## CELE_F32H5.3 – FMRF-Like Peptide in Caenorhabditis elegans

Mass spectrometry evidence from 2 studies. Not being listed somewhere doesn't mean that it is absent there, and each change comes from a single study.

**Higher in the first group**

- UV-B (60 mJ/cm2, 6 h) vs mock treatment [whole L1 larvae of Caenorhabditis elegans (wild type N2)]: 1.7x (n=5)
- day 5 vs day 1 of adulthood, wild type [whole adult C. elegans worms]: 1.9x (n=4)
- day 15 vs day 1 of adulthood, wild type [whole adult C. elegans worms]: 2x (n=4)